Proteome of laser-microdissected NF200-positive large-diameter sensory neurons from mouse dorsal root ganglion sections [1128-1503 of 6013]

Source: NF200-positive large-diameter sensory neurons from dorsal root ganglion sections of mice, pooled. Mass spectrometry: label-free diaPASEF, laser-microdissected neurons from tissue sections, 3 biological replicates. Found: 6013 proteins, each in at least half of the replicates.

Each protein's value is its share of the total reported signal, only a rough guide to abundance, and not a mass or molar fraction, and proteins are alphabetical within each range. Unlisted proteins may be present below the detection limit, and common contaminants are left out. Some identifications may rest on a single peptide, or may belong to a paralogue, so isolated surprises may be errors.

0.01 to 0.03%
AP2-associated protein kinase 1 (Aak1) [Q3UHJ0]; ATP-binding cassette sub-family E member 1 (Abce1) [P61222]; Phosphatidylserine lipase ABHD16A (Abhd16a) [Q9Z1Q2]; Acetyl-CoA carboxylase 1 (Acaca) [Q5SWU9]; Short/branched chain specific acyl-CoA dehydrogenase, mitochondrial (Acadsb) [Q9DBL1]; Acetyl-CoA acetyltransferase, cytosolic (Acat2) [Q8CAY6]; Golgi resident protein GCP60 (Acbd3) [Q8BMP6]; Peroxisomal acyl-coenzyme A oxidase 1 (Acox1) [Q9R0H0]; Peroxisomal acyl-coenzyme A oxidase 3 (Acox3) [Q9EPL9]; Acetyl-coenzyme A synthetase, cytoplasmic (Acss2) [Q9QXG4]; Alpha-adducin (Add1) [Q9QYC0]; Adenylate kinase 2, mitochondrial (Ak2) [Q9WTP6]; A-kinase anchor protein 12 (Akap12) [Q9WTQ5]; Alpha-1,3/1,6-mannosyltransferase ALG2 (Alg2) [Q9DBE8]; E3 ubiquitin-protein ligase AMFR (Amfr) [Q9R049]; Annexin A11 (Anxa11) [P97384]; AP-1 complex subunit gamma-1 (Ap1g1) [P22892]; AP-3 complex subunit delta-1 (Ap3d1) [O54774]; DNA repair nuclease/redox regulator APEX1 (Apex1) [P28352]; Arginine and glutamate-rich protein 1 (Arglu1) [Q3UL36]; Rho guanine nucleotide exchange factor (GEF) 11 (Arhgef11) [Q68FM7]; ADP-ribosylation factor-like protein 2 (Arl2) [Q9D0J4]; Actin-related protein 2/3 complex subunit 1A (Arpc1a) [Q9R0Q6]; Actin-related protein 2/3 complex subunit 5 (Arpc5) [Q9CPW4]; cAMP-regulated phosphoprotein 19 (Arpp19) [P56212]; Beta-arrestin-1 (Arrb1) [Q8BWG8]; Acid ceramidase (Asah1) [Q9WV54]; Argininosuccinate synthase (Ass1) [P16460].
Outer mitochondrial transmembrane helix translocase (Atad1) [Q9D5T0]; Bifunctional purine biosynthesis protein ATIC (Atic) [Q9CWJ9]; Sodium/potassium-transporting ATPase subunit beta-2 (Atp1b2) [P14231]; ATP synthase F(0) complex subunit k, mitochondrial (Atp5mk) [Q78IK2]; V-type proton ATPase 116 kDa subunit a 1 (Atp6v0a1) [Q9Z1G4]; V-type proton ATPase subunit F (Atp6v1f) [Q9D1K2]; Galactosylgalactosylxylosylprotein 3-beta-glucuronosyltransferase 3 (B3gat3) [P58158]; BAR/IMD domain-containing adapter protein 2-like 1 (Baiap2l1) [Q9DBJ3]; Brain acid soluble protein 1 (Basp1) [Q91XV3]; B-cell receptor-associated protein 31 (Bcap31) [Q61335]; Branched-chain-amino-acid aminotransferase, mitochondrial (Bcat2) [O35855]; 2-oxoisovalerate dehydrogenase subunit beta, mitochondrial (Bckdhb) [Q6P3A8]; Flavin reductase (NADPH) (Blvrb) [Q923D2]; Vesicle transport protein SEC20 (Bnip1) [Q6QD59]; Golgi-resident adenosine 3',5'-bisphosphate 3'-phosphatase (Bpnt2) [Q80V26]; Protein BRICK1 (Brk1) [Q91VR8]; Mitotic checkpoint protein BUB3 (Bub3) [Q9WVA3]; Complement C3 (C3) [P01027]; Cell adhesion molecule 4 (Cadm4) [Q8R464]; F-actin-capping protein subunit alpha-1 (Capza1) [P47753]; Caspase recruitment domain-containing protein 19 (Card19) [Q9D1I2]; PAT complex subunit CCDC47 (Ccdc47) [Q9D024]; CD44 antigen (Cd44) [P15379]; Cytidine deaminase (Cda) [P56389]; Hsp90 co-chaperone Cdc37 (Cdc37) [Q61081]; Cell division cycle 5-like protein (Cdc5l) [Q6A068]; Cerebellar degeneration-related protein 2-like (Cdr2l) [A2A6T1]; MICOS complex subunit Mic25 (Chchd6) [Q91VN4].
Chitinase domain-containing protein 1 (Chid1) [Q922Q9]; Chromatin target of PRMT1 protein (Chtop) [Q9CY57]; CLIP-associating protein 2 (Clasp2) [Q8BRT1]; H(+)/Cl(-) exchange transporter 7 (Clcn7) [O70496]; Chloride intracellular channel protein 4 (Clic4) [Q9QYB1]; COX assembly mitochondrial protein homolog (Cmc1) [Q9CPZ8]; UMP-CMP kinase 2, mitochondrial (Cmpk2) [Q3U5Q7]; CCHC-type zinc finger nucleic acid binding protein (Cnbp) [P53996]; Conserved oligomeric Golgi complex subunit 5 (Cog5) [Q8C0L8]; Conserved oligomeric Golgi complex subunit 7 (Cog7) [Q3UM29]; Collagen alpha-1(XII) chain (Col12a1) [Q60847]; Collagen alpha-1(XVIII) chain (Col18a1) [P39061]; COP9 signalosome complex subunit 6 (Cops6) [O88545]; COP9 signalosome complex subunit 8 (Cops8) [Q8VBV7]; Coronin-6 (Coro6) [Q920M5]; Coronin-7 (Coro7) [Q9D2V7]; Coactosin-like protein (Cotl1) [Q9CQI6]; Cytochrome c oxidase subunit 7C, mitochondrial (Cox7c) [P17665]; Cytoplasmic polyadenylation element-binding protein 2 (Cpeb2) [Q812E0]; Cleavage and polyadenylation specificity factor subunit 6 (Cpsf6) [Q6NVF9]; Carnitine O-palmitoyltransferase 1, liver isoform (Cpt1a) [P97742]; Carnitine O-palmitoyltransferase 2, mitochondrial (Cpt2) [P52825]; Cytokine receptor-like factor 3 (Crlf3) [Q9Z2L7]; Cysteine and glycine-rich protein 1 (Csrp1) [P97315]; Src substrate cortactin (Cttn) [Q60598]; Cullin-1 (Cul1) [Q9WTX6]; Cytochrome b5 (Cyb5a) [P56395]; NADH-cytochrome b5 reductase 1 (Cyb5r1) [Q9DB73].
Dephospho-CoA kinase domain-containing protein (Dcakd) [Q8BHC4]; DDRGK domain-containing protein 1 (Ddrgk1) [Q80WW9]; D-dopachrome decarboxylase (Ddt) [O35215]; Probable ATP-dependent RNA helicase DDX6 (Ddx6) [P54823]; ATP-dependent RNA helicase DHX15 (Dhx15) [O35286]; Diablo IAP-binding mitochondrial protein (Diablo) [Q9JIQ3]; GTP-binding protein Di-Ras1 (Diras1) [Q91Z61]; DnaJ homolog subfamily B member 2 (Dnajb2) [Q9QYI5]; DnaJ homolog subfamily C member 3 (Dnajc3) [Q91YW3]; DnaJ homolog subfamily C member 7 (Dnajc7) [Q9QYI3]; Dolichol-phosphate mannosyltransferase subunit 3 (Dpm3) [Q9D1Q4]; Dipeptidyl peptidase 2 (Dpp7) [Q9ET22]; Dihydropyrimidinase-related protein 5 (Dpysl5) [Q9EQF6]; Dysferlin (Dysf) [Q9ESD7]; Enhancer of mRNA-decapping protein 4 (Edc4) [Q3UJB9]; Endothelial differentiation-related factor 1 (Edf1) [Q9JMG1]; Eukaryotic translation initiation factor 1 (Eif1) [P48024]; Eukaryotic translation initiation factor 2A (Eif2a) [Q8BJW6]; Eukaryotic translation initiation factor 4 gamma 2 (Eif4g2) [Q62448]; Eukaryotic translation initiation factor 5A-2 (Eif5a2) [Q8BGY2]; Endosome/lysosome-associated apoptosis and autophagy regulator family member 2 (Elapor2) [Q3UZV7]; Elongin-C (Eloc) [P83940]; Elongator complex protein 1 (Elp1) [Q7TT37]; Band 4.1-like protein 2 (Epb41l2) [O70318]; Exostosin-like 2 (Extl2) [Q9ES89]; rRNA 2'-O-methyltransferase fibrillarin (Fbl) [P35550]; Four and a half LIM domains protein 1 (Fhl1) [P97447]; Peptidyl-prolyl cis-trans isomerase FKBP1B (Fkbp1b) [Q9Z2I2].
Filamin-B (Flnb) [Q80X90]; Flotillin-2 (Flot2) [Q60634]; Flavin-containing monooxygenase 1 (Fmo1) [P50285]; Formin-binding protein 1 (Fnbp1) [Q80TY0]; Gamma-aminobutyric acid receptor-associated protein-like 1 (Gabarapl1) [Q8R3R8]; Polypeptide N-acetylgalactosaminyltransferase 14 (Galnt14) [Q8BVG5]; Guanidinoacetate N-methyltransferase (Gamt) [O35969]; Trifunctional purine biosynthetic protein adenosine-3 (Gart) [Q64737]; Stalled ribosome sensor GCN1 (Gcn1) [E9PVA8]; Glycerophosphodiester phosphodiesterase 1 (Gde1) [Q9JL56]; Lysophospholipase D GDPD1 (Gdpd1) [Q9CRY7]; GDP-L-fucose synthase (Gfus) [P23591]; Glycerol kinase (Gk) [Q64516]; Glutaredoxin-related protein 5, mitochondrial (Glrx5) [Q80Y14]; GMP synthase [glutamine-hydrolyzing] (Gmps) [Q3THK7]; Guanine nucleotide-binding protein G(q) subunit alpha (Gnaq) [P21279]; Guanine nucleotide-binding protein G(s) subunit alpha isoforms XLas (Gnas) [Q6R0H7]; Guanine nucleotide-binding protein G(I)/G(S)/G(O) subunit gamma-2 (Gng2) [P63213]; Golgin subfamily A member 4 (Golga4) [Q91VW5]; Glycerol-3-phosphate dehydrogenase 1-like protein (Gpd1l) [Q3ULJ0]; Gephyrin (Gphn) [Q8BUV3]; GrpE protein homolog 1, mitochondrial (Grpel1) [Q99LP6]; G-rich sequence factor 1 (Grsf1) [Q8C5Q4]; Glutathione S-transferase omega-1 (Gsto1) [O09131]; Hydroxyacyl-coenzyme A dehydrogenase, mitochondrial (Hadh) [Q61425]; Hydroxyacylglutathione hydrolase, mitochondrial (Hagh) [Q99KB8]; Histone deacetylase 1 (Hdac1) [O09106]; Beta-hexosaminidase subunit beta (Hexb) [P20060].
3-hydroxyisobutyrate dehydrogenase, mitochondrial (Hibadh) [Q99L13]; Protein HID1 (Hid1) [Q8R1F6]; Heterogeneous nuclear ribonucleoprotein A0 (Hnrnpa0) [Q9CX86]; Heterogeneous nuclear ribonucleoprotein L-like (Hnrnpll) [Q921F4]; Heterogeneous nuclear ribonucleoprotein R (Hnrnpr) [Q8VHM5]; Very-long-chain 3-oxoacyl-CoA reductase (Hsd17b12) [O70503]; Inactive hydroxysteroid dehydrogenase-like protein 1 (Hsdl1) [Q8BTX9]; Heat shock 70 kDa protein 1B (Hspa1b/Hspa1a) [P17879]; E3 ubiquitin-protein ligase HUWE1 (Huwe1) [Q7TMY8]; Intraflagellar transport protein 122 homolog (Ift122) [Q6NWV3]; Interleukin enhancer-binding factor 3 (Ilf3) [Q9Z1X4]; Importin-4 (Ipo4) [Q8VI75]; IQ motif and SEC7 domain-containing protein 1 (Iqsec1) [Q8R0S2]; Immunity-related GTPase family Q protein (Irgq) [Q8VIM9]; Iron-sulfur cluster assembly enzyme ISCU (Iscu) [Q9D7P6]; Ubiquitin-like protein ISG15 (Isg15) [Q64339]; Integrin alpha-7 (Itga7) [Q61738]; Isovaleryl-CoA dehydrogenase, mitochondrial (Ivd) [Q9JHI5]; Potassium voltage-gated channel subfamily A member 1 (Kcna1) [P16388]; Kinesin-like protein KIF3C (Kif3c) [O35066]; Importin subunit alpha-5 (Kpna1) [Q60960]; Importin subunit alpha-4 (Kpna3) [O35344]; Laminin subunit alpha-4 (Lama4) [P97927]; Laminin subunit alpha-5 (Lama5) [Q61001]; Laminin subunit beta-1 (Lamb1) [P02469]; Lysosome-associated membrane glycoprotein 1 (Lamp1) [P11438]; Xylosyl- and glucuronyltransferase LARGE1 (Large1) [Q9Z1M7]; La-related protein 4 (Larp4) [Q8BWW4].
La-related protein 4B (Larp4b) [Q6A0A2]; Mitochondrial proton/calcium exchanger protein (Letm1) [Q9Z2I0]; Legumain (Lgmn) [O89017]; Protein lin-7 homolog A (Lin7a) [Q8JZS0]; Leucine-rich PPR motif-containing protein, mitochondrial (Lrpprc) [Q6PB66]; Leucine-rich repeat neuronal protein 1 (Lrrn1) [Q61809]; Putative RNA-binding protein Luc7-like 2 (Luc7l2) [Q7TNC4]; Leucine zipper protein 1 (Luzp1) [Q8R4U7]; Latexin (Lxn) [P70202]; Melanoma-associated antigen D1 (Maged1) [Q9QYH6]; Membrane-associated guanylate kinase, WW and PDZ domain-containing protein 3 (Magi3) [Q9EQJ9]; Amine oxidase [flavin-containing] A (Maoa) [Q64133]; Dual specificity mitogen-activated protein kinase kinase 1 (Map2k1) [P31938]; MAP7 domain-containing protein 1 (Map7d1) [A2AJI0]; Mitogen-activated protein kinase 9 (Mapk9) [Q9WTU6]; Malignant T-cell-amplified sequence 1 (Mcts1) [Q9DB27]; Calcium uniporter protein, mitochondrial (Mcu) [Q3UMR5]; Methyltransferase like 7A3 (Mettl7a3) [G3X9G9]; Transport and Golgi organization protein 1 homolog (Mia3) [Q8BI84]; Mitochondrial pyruvate carrier 1 (Mpc1) [P63030]; Large ribosomal subunit protein bL12m (Mrpl12) [Q9DB15]; Large ribosomal subunit protein mL45 (Mrpl45) [Q9D0Q7]; Large ribosomal subunit protein mL50 (Mrpl50) [Q8VDT9]; NADH-ubiquinone oxidoreductase chain 3 (mt-Nd3) [P03899]; Cytochrome c oxidase subunit 1 (Mtco1) [P00397]; Monofunctional C1-tetrahydrofolate synthase, mitochondrial (Mthfd1l) [Q3V3R1]; Phosphatidylinositol-3,5-bisphosphate 3-phosphatase MTMR6 (Mtmr6) [Q8VE11]; Phosphatidylinositol-3-phosphate phosphatase MTMR7 (Mtmr7) [Q9Z2C9].
Myotubularin-related protein 9 (Mtmr9) [Q9Z2D0]; Myotrophin (Mtpn) [P62774]; Murinoglobulin-1 (Mug1) [P28665]; Major vault protein (Mvp) [Q9EQK5]; c-Myc-binding protein (Mycbp) [Q9EQS3]; Myosin-10 (Myh10) [Q61879]; Unconventional myosin-XVIIIa (Myo18a) [Q9JMH9]; N-acetylaspartate synthetase (Nat8l) [Q3UGX3]; Neurocalcin-delta (Ncald) [Q91X97]; Neutral cholesterol ester hydrolase 1 (Nceh1) [Q8BLF1]; Nicastrin (Ncstn) [P57716]; Protein NDRG3 (Ndrg3) [Q9QYF9]; NADH dehydrogenase [ubiquinone] 1 alpha subcomplex subunit 1 (Ndufa1) [O35683]; NADH dehydrogenase [ubiquinone] 1 alpha subcomplex subunit 7 (Ndufa7) [Q9Z1P6]; NADH dehydrogenase [ubiquinone] 1 beta subcomplex subunit 7 (Ndufb7) [Q9CR61]; NADH dehydrogenase [ubiquinone] iron-sulfur protein 8, mitochondrial (Ndufs8) [Q8K3J1]; NIF3-like protein 1 (Nif3l1) [Q9EQ80]; Magnesium transporter NIPA1 (Nipa1) [Q8BHK1]; Nucleolar protein 56 (Nop56) [Q9D6Z1]; Nucleolar protein 58 (Nop58) [Q6DFW4]; Nuclear protein localization protein 4 homolog (Nploc4) [P60670]; Sterol-4-alpha-carboxylate 3-dehydrogenase, decarboxylating (Nsdhl) [Q9R1J0]; 5'-nucleotidase domain-containing protein 3 (Nt5dc3) [Q3UHB1]; FMR1-interacting protein NUFIP2 (Nufip2) [Q5F2E7]; Nuclear transport factor 2 (Nutf2) [P61971]; Protein odr-4 homolog (Odr4) [Q4PJX1]; UDP-N-acetylglucosamine--peptide N-acetylglucosaminyltransferase 110 kDa subunit (Ogt) [Q8CGY8]; Obg-like ATPase 1 (Ola1) [Q9CZ30].
Optic atrophy 3 protein homolog (Opa3) [Q505D7]; Polyadenylate-binding protein 2 (Pabpn1) [Q8CCS6]; Bifunctional phosphoribosylaminoimidazole carboxylase/phosphoribosylaminoimidazole succinocarboxamide synthetase (Paics) [Q9DCL9]; Membrane progesterone receptor epsilon (Paqr9) [Q6TCG2]; Poly(rC)-binding protein 4 (Pcbp4) [P57724]; Phosphoenolpyruvate carboxykinase [GTP], mitochondrial (Pck2) [Q8BH04]; Protein-L-isoaspartate(D-aspartate) O-methyltransferase (Pcmt1) [P23506]; PEST proteolytic signal-containing nuclear protein (Pcnp) [Q6P8I4]; Programmed cell death protein 10 (Pdcd10) [Q8VE70]; Programmed cell death 6-interacting protein (Pdcd6ip) [Q9WU78]; Astrocytic phosphoprotein PEA-15 (Pea15) [Q62048]; Prefoldin subunit 1 (Pfdn1) [Q9CWM4]; Prefoldin subunit 4 (Pfdn4) [Q3UWL8]; Prefoldin subunit 6 (Pfdn6) [Q03958]; 6-phosphogluconate dehydrogenase, decarboxylating (Pgd) [Q9DCD0]; Glycerol-3-phosphate phosphatase (Pgp) [Q8CHP8]; Phosphatase and actin regulator (Phactr2) [B1AVP0]; Phytanoyl-CoA hydroxylase-interacting protein-like (Phyhipl) [Q8BGT8]; GPI-anchor transamidase component PIGS (Pigs) [Q6PD26]; Phosphatidylinositol transfer protein alpha isoform (Pitpna) [P53810]; Putative phospholipase B-like 2 (Plbd2) [Q3TCN2]; 1-phosphatidylinositol 4,5-bisphosphate phosphodiesterase beta-3 (Plcb3) [P51432]; Plastin-3 (Pls3) [Q99K51]; Inorganic pyrophosphatase 2, mitochondrial (Ppa2) [Q91VM9]; Protein phosphatase 1A (Ppm1a) [P49443]; Protein phosphatase methylesterase 1 (Ppme1) [Q8BVQ5]; Protein phosphatase 1 regulatory subunit 1C (Ppp1r1c) [Q8BKK4]; Protein phosphatase inhibitor 2 (Ppp1r2) [Q9DCL8].
Protein phosphatase 1 regulatory subunit 21 (Ppp1r21) [Q3TDD9]; Protein phosphatase 1 regulatory subunit 7 (Ppp1r7) [Q3UM45]; Serine/threonine-protein phosphatase 2A 55 kDa regulatory subunit B alpha isoform (Ppp2r2a) [Q6P1F6]; Serine/threonine-protein phosphatase 2A 56 kDa regulatory subunit beta isoform (Ppp2r5b) [Q6PD28]; Prolyl endopeptidase (Prep) [Q9QUR6]; cAMP-dependent protein kinase type I-alpha regulatory subunit (Prkar1a) [Q9DBC7]; cAMP-dependent protein kinase type II-alpha regulatory subunit (Prkar2a) [P12367]; Protein kinase C delta type (Prkcd) [P28867]; Protein PRRC2C (Prrc2c) [Q3TLH4]; Proteasome subunit alpha type-2 (Psma2) [P49722]; Proteasome subunit beta type-10 (Psmb10) [O35955]; 26S proteasome regulatory subunit 6B (Psmc4) [P54775]; 26S proteasome regulatory subunit 8 (Psmc5) [P62196]; 26S proteasome non-ATPase regulatory subunit 12 (Psmd12) [Q9D8W5]; Proteasome activator complex subunit 1 (Psme1) [P97371]; Parathymosin (Ptms) [Q9D0J8]; Poly(U)-binding-splicing factor PUF60 (Puf60) [Q3UEB3]; Dihydropteridine reductase (Qdpr) [Q8BVI4]; KH domain-containing RNA-binding protein QKI (Qki) [Q9QYS9]; Rab11 family-interacting protein 5 (Rab11fip5) [Q8R361]; Ras-related protein Rab-5C (Rab5c) [P35278]; Ras-related protein Rab-6B (Rab6b) [P61294]; Geranylgeranyl transferase type-2 subunit alpha (Rabggta) [Q9JHK4]; Rab-like protein 3 (Rabl3) [Q9D4V7]; RNA guanine-N7 methyltransferase activating subunit (Ramac) [Q9CQY2]; Ran GTPase-activating protein 1 (Rangap1) [P46061]; Rap1 GTPase-activating protein 1 (Rap1gap) [A2ALS5]; Histone-binding protein RBBP4 (Rbbp4) [Q60972].
RNA-binding protein 8A (Rbm8a) [Q9CWZ3]; E3 ubiquitin-protein ligase RBX1 (Rbx1) [P62878]; Retinol dehydrogenase 14 (Rdh14) [Q9ERI6]; Receptor expression-enhancing protein 1 (Reep1) [Q8BGH4]; Receptor expression-enhancing protein 5 (Reep5) [Q60870]; Transforming protein RhoA (Rhoa) [Q9QUI0]; N-acetylaspartylglutamate synthase A (Rimkla) [Q6PFX8]; E3 ubiquitin-protein ligase RNF14 (Rnf14) [Q9JI90]; E3 ubiquitin-protein ligase RNF213 (Rnf213) [E9Q555]; mRNA cap guanine-N(7) methyltransferase (Rnmt) [Q9D0L8]; Small ribosomal subunit protein uS11 (Rps14) [P62264]; Small ribosomal subunit protein eS26 (Rps26) [P62855]; RuvB-like 2 (Ruvbl2) [Q9WTM5]; NAD(+) hydrolase SARM1 (Sarm1) [Q6PDS3]; Sec1 family domain-containing protein 1 (Scfd1) [Q8BRF7]; Protein SEC13 homolog (Sec13) [Q9D1M0]; Sec24 related gene family, member C (S. cerevisiae) (Sec24c) [G3X972]; Protein sel-1 homolog 1 (Sel1l) [Q9Z2G6]; Selenoprotein F (Selenof) [Q9ERR7]; Septin-11 (Septin11) [Q8C1B7]; Septin-9 (Septin9) [Q80UG5]; Splicing factor 1 (Sf1) [Q64213]; Splicing factor 3A subunit 1 (Sf3a1) [Q8K4Z5]; Splicing factor 3A subunit 3 (Sf3a3) [Q9D554]; Splicing factor 3B subunit 1 (Sf3b1) [Q99NB9]; Splicing factor 3B subunit 2 (Sf3b2) [Q3UJB0]; Splicing factor 3B subunit 3 (Sf3b3) [Q921M3]; Small glutamine-rich tetratricopeptide repeat-containing protein alpha (Sgta) [Q8BJU0].
Adapter Sh3bgrl (Sh3bgrl) [Q9JJU8]; Shiftless antiviral inhibitor of ribosomal frameshifting protein homolog (Shfl) [Q8CAK3]; Serine hydroxymethyltransferase, mitochondrial (Shmt2) [Q9CZN7]; Sodium/hydrogen exchanger 9 (Slc9a9) [Q8BZ00]; Stromal membrane-associated protein 1 (Smap1) [Q91VZ6]; Synaptosomal-associated protein 47 (Snap47) [Q8R570]; Clathrin coat assembly protein AP180 (Snap91) [Q61548]; U2 small nuclear ribonucleoprotein A' (Snrpa1) [P57784]; Small nuclear ribonucleoprotein-associated protein B (Snrpb) [P27048]; Beta-1-syntrophin (Sntb1) [Q99L88]; Sorting nexin-27 (Snx27) [Q3UHD6]; Sorting nexin-3 (Snx3) [O70492]; C-Jun-amino-terminal kinase-interacting protein 4 (Spag9) [Q58A65]; Testican-2 (Spock2) [Q9ER58]; Sepiapterin reductase (Spr) [Q64105]; Spectrin beta chain, erythrocytic (Sptb) [P15508]; Signal recognition particle receptor subunit beta (Srprb) [P47758]; Lupus La protein homolog (Ssb) [P32067]; START domain-containing protein 10 (Stard10) [Q9JMD3]; STARD3 N-terminal-like protein (Stard3nl) [Q9DCI3]; Signal transducer and activator of transcription 1 (Stat1) [P42225]; Stomatin-like protein 2, mitochondrial (Stoml2) [Q99JB2]; Dolichyl-diphosphooligosaccharide--protein glycosyltransferase subunit STT3B (Stt3b) [Q3TDQ1]; E3 ubiquitin-protein ligase CHIP (Stub1) [Q9WUD1]; Syntaxin-8 (Stx8) [O88983]; Sulfotransferase 4A1 (Sult4a1) [P63046]; Sushi domain-containing protein 2 (Susd2) [Q9DBX3]; Transport and Golgi organization 2 homolog (Tango2) [P54797].
Tax1-binding protein 3 (Tax1bp3) [Q9DBG9]; Tubulin-folding cofactor B (Tbcb) [Q9D1E6]; Tubulin-specific chaperone D (Tbcd) [Q8BYA0]; Transcription elongation factor A protein-like 5 (Tceal5) [Q8CCT4]; Ceramide synthase (Tlcd3b) [Q7TNV1]; Talin-2 (Tln2) [Q71LX4]; Transmembrane 9 superfamily member 3 (Tm9sf3) [Q9ET30]; Transmembrane 9 superfamily member 4 (Tm9sf4) [Q8BH24]; Transmembrane emp24 domain-containing protein 4 (Tmed4) [Q8R1V4]; Transmembrane protein 230 (Tmem230) [Q8CIB6]; Lamina-associated polypeptide 2, isoforms alpha/zeta (Tmpo) [Q61033]; Thioredoxin-related transmembrane protein 1 (Tmx1) [Q8VBT0]; Transportin-1 (Tnpo1) [Q8BFY9]; Mitochondrial import receptor subunit TOM20 homolog (Tomm20) [Q9DCC8]; Mitochondrial import receptor subunit TOM22 homolog (Tomm22) [Q9CPQ3]; Tropomyosin beta chain (Tpm2) [P58774]; Transformer-2 protein homolog alpha (Tra2a) [Q6PFR5]; Trafficking protein particle complex subunit 3 (Trappc3) [O55013]; Testis-specific Y-encoded-like protein 4 (Tspyl4) [Q8VD63]; Pre-rRNA-processing protein TSR2 homolog (Tsr2) [Q8C8T8]; Tetratricopeptide repeat protein 9A (Ttc9) [Q3V038]; Tubulin--tyrosine ligase (Ttl) [P38585]; Thioredoxin domain-containing protein 17 (Txndc17) [Q9CQM5]; Thioredoxin domain-containing protein 5 (Txndc5) [Q91W90]; Ubiquitin-conjugating enzyme E2 E2 (Ube2e2) [Q91W82]; Ubiquitin-like domain-containing CTD phosphatase 1 (Ublcp1) [Q8BGR9]; Ubiquilin-2 (Ubqln2) [Q9QZM0]; Ubiquitin-fold modifier-conjugating enzyme 1 (Ufc1) [Q9CR09].
Ubiquitin carboxyl-terminal hydrolase 9X (Usp9x) [P70398]; Synaptic vesicle membrane protein VAT-1 homolog-like (Vat1l) [Q80TB8]; Guanine nucleotide exchange factor VAV3 (Vav3) [Q9R0C8]; Vacuolar protein sorting-associated protein 29 (Vps29) [Q9QZ88]; Vacuolar protein sorting-associated protein 33A (Vps33a) [Q9D2N9]; Vacuolar protein-sorting-associated protein 36 (Vps36) [Q91XD6]; von Willebrand factor A domain-containing protein 1 (Vwa1) [Q8R2Z5]; WD repeat and FYVE domain-containing protein 2 (Wdfy2) [Q8BUB4]; Y-box-binding protein 1 (Ybx1) [P62960]; YTH domain-containing family protein 2 (Ythdf2) [Q91YT7]; Zinc finger C2HC domain-containing protein 1A (Zc2hc1a) [Q8BJH1]; Zyxin (Zyx) [Q62523].